Title: PE 18:3_18:2

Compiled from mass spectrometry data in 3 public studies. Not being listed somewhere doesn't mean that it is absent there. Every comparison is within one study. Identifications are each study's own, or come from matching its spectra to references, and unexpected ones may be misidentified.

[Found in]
- skeletal muscle (Danio rerio) — 1 study
- liver (Mus musculus) — 1 study
- mPDAC1 cells (Mus musculus) — 1 study
- pancreatic cancer cells (Mus musculus) — 1 study

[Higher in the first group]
- mouse pancreatic ductal adenocarcinoma mPDAC1 cells cultured in RPMI | alpha-eleostearic acid (50 uM, 24 h) vs vehicle, in RPMI | 5.1x (n=3)
- mouse pancreatic ductal adenocarcinoma mPDAC1 cells cultured in tumor interstitial fluid medium (TIFM) | alpha-eleostearic acid (50 uM, 24 h) vs vehicle, in TIFM | 1000x (n=3)
- mouse pancreatic ductal adenocarcinoma mPDAC1 cells cultured in TIFM supplemented with arginine (1.149 mM) | alpha-eleostearic acid (50 uM, 24 h) vs vehicle, in TIFM plus arginine | 190x (n=3)
- mouse mPDAC1 pancreatic cancer cells cultured in RPMI | tung oil-BSA vs fatty acid-free BSA, cells in RPMI | 16x (n=3)
- mouse mPDAC1 pancreatic cancer cells cultured in TIFM (tumor interstitial fluid medium) | tung oil-BSA vs fatty acid-free BSA, cells in TIFM | 400x (n=3)
- KrasG12D; Trp53-null mouse pancreatic ductal adenocarcinoma cells (mPDAC1) cultured in RPMI-1640 | lipid-depleted vs lipid-replete serum, in RPMI | 5.6x (n=3)
- KrasG12D; Trp53-null mouse pancreatic ductal adenocarcinoma cells (mPDAC1) cultured in TIFM | lipid-depleted vs lipid-replete serum, in TIFM | 9.6x (n=3)
- KrasG12D; Trp53-null mouse pancreatic ductal adenocarcinoma cells (mPDAC1) cultured in TIFM supplemented with 1.149 mM arginine | lipid-depleted vs lipid-replete serum, in TIFM + arginine | 4.5x (n=3)